Sus scrofa B2M (Beta-2-microglobulin) [Q07717]

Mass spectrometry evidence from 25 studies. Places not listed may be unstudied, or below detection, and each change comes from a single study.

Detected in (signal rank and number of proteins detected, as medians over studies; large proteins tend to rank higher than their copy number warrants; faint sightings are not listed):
jejunum | #95 of 3500 (1 study)
glomerulus | #97 of 1400 (1 study)
cerebrospinal fluid | #79 of 740 (1 study)
monocyte-derived macrophages (Sus scrofa with Suid alphaherpesvirus 1) | #49 of 200 (1 study)
blood plasma | #120 of 1000 (1 study)
distal colon | #230 of 3200 (1 study)
monocyte-derived macrophages | #54 of 170 (1 study)
monocyte-derived macrophages (Sus scrofa with African swine fever virus) | #74 of 270 (1 study)
duodenum | #270 of 3500 (1 study)
ileum | #280 of 3300 (1 study)
cecum | #340 of 3500 (1 study)
lung | #460 of 6100 (1 study)
proximal colon | #360 of 3500 (1 study)
heart left ventricle | #430 of 3500 (1 study)
lung lower lobe | #420 of 3200 (1 study)
blood serum | #150 of 320 (1 study)
right atrium | #760 of 5200 (1 study)
stomach pylorus | #620 of 3000 (1 study)
jejunum | #430 of 1300 (1 study)
lung upper lobe | #650 of 2900 (1 study)
left atrium | #910 of 5200 (1 study)
right ventricle | #900 of 5000 (1 study)
sperm | #550 of 1800 (1 study)
left ventricle | #940 of 5000 (1 study)
peripheral blood mononuclear cells | #720 of 2800 (1 study)
jejunum (Sus scrofa domesticus with Porcine epidemic diarrhea virus) | #540 of 1300 (1 study)
endometrium | #1200 of 5100 (1 study)
longissimus dorsi muscle | #1200 of 5100 (1 study)
anterior pituitary cells | #1400 of 6400 (1 study)
pancreatic ductal organoids | #2400 of 8300 (1 study)
fermented sausage (Sus scrofa with Lactococcus lactis) | #1300 of 1900 (1 study)
pituitary gland | #2400 of 6400 (1 study)
pancreas | #2500 of 6900 (1 study)
granulosa cells | #2800 of 4300 (1 study)

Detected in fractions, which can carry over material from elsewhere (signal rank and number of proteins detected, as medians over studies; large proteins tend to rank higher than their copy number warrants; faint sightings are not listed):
seminal plasma, extracellular vesicles | #170 of 1400 (2 studies, 77 to 260)
blood plasma, depleted of abundant proteins | #200 of 1100 (1 study)
gastric parietal cells, stimulation-associated vesicles | #440 of 2400 (1 study)
gastric parietal cells, tubulovesicles | #500 of 2400 (1 study)

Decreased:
longissimus dorsi muscle of large-body Lijiang pigs; 6 months vs 0 months old, large-body Lijiang pigs: 1.7-fold (n=3)